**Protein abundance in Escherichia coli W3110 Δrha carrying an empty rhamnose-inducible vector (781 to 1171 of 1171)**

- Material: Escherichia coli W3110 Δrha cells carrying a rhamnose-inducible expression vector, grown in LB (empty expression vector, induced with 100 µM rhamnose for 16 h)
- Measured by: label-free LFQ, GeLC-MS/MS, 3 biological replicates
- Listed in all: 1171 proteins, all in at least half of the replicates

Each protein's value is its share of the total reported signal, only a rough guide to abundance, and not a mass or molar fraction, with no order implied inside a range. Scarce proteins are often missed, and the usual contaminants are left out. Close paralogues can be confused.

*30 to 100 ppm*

- actP
- agaR
- allR
- amiC
- ansB
- araF
- argR
- aroD
- artI
- artP
- asnA
- astE
- bamE
- btuR
- cirA
- cmk
- coaA
- cobB
- corA
- crfC
- crl
- csqR
- cstA
- cydD
- cysA
- cysD
- cysM
- cysN
- cysS
- darP
- def
- degS
- dgcQ
- dgoR
- djlC
- dksA
- dnaB
- dnaG
- dnaN
- dut
- epd
- exuR
- fadE
- fadI
- fiu
- fliI
- fpr
- fre
- ftsX
- fucR
- fucU
- gatA
- glcC
- glnG
- gloB
- gloC
- glpR
- gltD
- gmk
- gor
- grxD
- gshA
- gudD
- hcxB
- hdfR
- hemD
- hemY
- hexR
- hinT
- hisD
- hmp
- hpt
- hsdM
- hxpB
- hybC
- ibpA
- iclR
- ilvD
- iscA
- iscU
- ispA
- ispB
- jayE
- kdsB
- kdsD
- kduI
- lapB
- letB
- lpxB
- lysC
- mak
- malQ
- metC
- metK
- miaB
- mlc
- mmuM
- modC
- mrr
- mukF
- murC
- murG
- nadC
- nagC
- nanE
- nanK
- nanR
- narZ
- nfsA
- nikR
- nudE
- obgE
- ompW
- osmY
- oxyR
- paaZ
- pepA
- pldA
- potD
- ppiB
- ppiC
- ppsR
- pqiB
- prkB
- pssA
- pstA
- puuC
- puuD
- puuE
- pyrI
- queF
- rbsD
- rcsF
- rdgC
- ribD
- ribF
- rimP
- rlmB
- rlmF
- rlmI
- rlpA
- rpmD
- rpoE
- rpoN
- rsmI
- rstA
- sbcC
- sdaB
- sohB
- solA
- speE
- sppA
- tatA
- tatB
- tdk
- thiI
- thiL
- tolB
- treA
- trhP
- truD
- trxC
- uacR
- ubiD
- ubiK
- ugpB
- uidR
- uup
- uvrD
- wbbJ
- wbbK
- xseA
- xthA
- yaaA
- yajL
- ybbO
- ycbZ
- ycdY
- yceM
- ycfP
- yciK
- ycjF
- ydbK
- ydcF
- ydcJ
- ydeN
- ydgJ
- ydhQ
- yeaD
- yeaY
- yeeN
- yegP
- yejF
- yfaA
- ygeX
- ygfB
- yggS
- ygiC
- ygjR
- yhbY
- yheO
- yheS
- yhhT
- yibF
- yidC
- yiiM
- yjaG
- yjcZ
- yjeI
- yjhP
- ykgE
- yqeF
- ytfQ
- znuA

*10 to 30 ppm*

- alaA
- alaC
- aroE
- aroK
- asnB
- baeR
- carA
- cheR
- cheY
- coaBC
- cpxR
- creA
- cutC
- cytR
- dapF
- dctA
- dedD
- dmlA
- dnaA
- dsbC
- dusA
- ebgA
- elaA
- emtA
- entF
- eptB
- evgA
- fkpB
- flgF
- flgM
- flu
- folP
- ftsN
- fucI
- gcd
- gldA
- glnD
- gltL
- gpmB
- gsiB
- guaD
- helD
- hemC
- hemE
- hfq
- hisC
- ilvN
- lacI
- ldcA
- lepB
- lplA
- lsrK
- maa
- melA
- metB
- miaA
- mlaF
- mnmE
- mntR
- moaC
- moeB
- motA
- motB
- mprA
- mraZ
- mrcA
- msbA
- mscS
- msrB
- mtlD
- mutL
- nadR
- nfrA
- paaK
- parE
- pcm
- pdxY
- pepT
- phoR
- plsX
- poxB
- ppnP
- prfA
- pspB
- pstS
- psuG
- ptrA
- ptsH
- purH
- pxpC
- pyrF
- rep
- rlmH
- rlmJ
- rluF
- rng
- rnlA
- rnpA
- rpmF
- sapA
- sbp
- selA
- serB
- speC
- spoT
- spy
- tesB
- thrB
- tsaD
- tsaE
- ttcA
- ubiG
- ubiI
- ubiJ
- uhpA
- ung
- uvrY
- uxaA
- waaF
- waaG
- wcaL
- xdhA
- xseB
- xylA
- xylF
- ybhA
- ybhK
- ybjQ
- yceF
- ychN
- ycjG
- ydhR
- yehS
- yeiE
- yfdH
- ygaM
- ygdG
- ygeR
- yghA
- ygiB
- ygiS
- yhjG
- yibL
- yigI
- ymdB
- ypeA
- ypfJ
- yqeA
- yqgE
- yrfF
- zapA
- zntR

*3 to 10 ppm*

- ansA
- diaA
- dxr
- folC
- galT
- ggaR
- glgX
- hisI
- holD
- lptG
- lpxK
- mug
- nsrR
- potF
- pspF
- rlmN
- rpoZ
- sra
- tam
- tamA
- waaC
- yajI
- ybcH
- yfhG
- yqcA